## Proteins co-purifying with HA-tagged PDZD8 from neocortex of postnatal day 10 mice

PDZD8 is an endoplasmic reticulum membrane protein that tethers the ER to mitochondria and late endosomes at membrane contact sites and can transfer lipids between them. Mice carrying a triple HA tag on endogenous Pdzd8 and untagged littermates were perfused with dilute paraformaldehyde, which lightly cross-links nearby proteins. Neocortex lysates were then immunoprecipitated with an anti-HA antibody, so proteins enriched over the untagged control are candidate PDZD8 partners or neighbours.

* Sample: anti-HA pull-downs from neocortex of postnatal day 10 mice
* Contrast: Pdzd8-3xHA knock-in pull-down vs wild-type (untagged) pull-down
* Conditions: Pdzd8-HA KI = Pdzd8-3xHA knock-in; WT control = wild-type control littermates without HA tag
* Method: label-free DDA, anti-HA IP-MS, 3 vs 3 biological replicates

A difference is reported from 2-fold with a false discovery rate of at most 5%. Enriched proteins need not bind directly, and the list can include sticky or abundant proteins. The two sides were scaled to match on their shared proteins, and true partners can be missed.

Of 983 proteins tested, 22 were enriched.

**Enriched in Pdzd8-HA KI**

| gene | name | fold |
| --- | --- | --- |
| Zfyve27 | Protrudin | 900× |
| Pdzd8 | PDZ domain-containing protein 8 | 290× |
| Vapa | Vesicle-associated membrane protein-associated protein A | 37× |
| Vapb | Vesicle-associated membrane protein-associated protein B | 25× |
| Pgrmc1 | Membrane-associated progesterone receptor component 1 | 16× |
| Nap1l1 | Nucleosome assembly protein 1-like 1 | 15× |
| Hsd17b12 | Very-long-chain 3-oxoacyl-CoA reductase | 14× |
| Mospd2 | Motile sperm domain-containing protein 2 | 12× |
| Fads2 | Acyl-CoA 6-desaturase | 11× |
| C2cd2l | Phospholipid transfer protein C2CD2L | 11× |
| Fkbp8 | Peptidyl-prolyl cis-trans isomerase FKBP8 | 10× |
| Tecr | Very-long-chain enoyl-CoA reductase | 10× |
| Atl1 | Atlastin-1 | 10× |
| Acsl4 | Long-chain-fatty-acid--CoA ligase 4 | 9.8× |
| Sec22b | Vesicle-trafficking protein SEC22b | 9.6× |
| Rdh11 | Retinol dehydrogenase 11 | 8.6× |
| Rtn1 | Reticulon-1 | 7.6× |
| Rpn1 | Dolichyl-diphosphooligosaccharide--protein glycosyltransferase subunit 1 | 7× |
| Rtn3 | Reticulon-3 | 6.9× |
| Dgke | Diacylglycerol kinase epsilon | 5.9× |
| Mtcl3 | Microtubule cross-linking factor 3 | 4.9× |
| Rtn4 | Reticulon-4 | 4.8× |

Protrudin, a known PDZD8 binding partner at ER–endosome contacts, is the most strongly enriched protein, ahead of the ER tethering proteins VAPA and VAPB. Many other co-enriched proteins are ER residents, including reticulons, atlastin-1 and enzymes of very-long-chain fatty acid synthesis, which fits PDZD8's location in the ER. Because the tissue was cross-linked before lysis, some of these may be close neighbours in the ER membrane and not direct binders.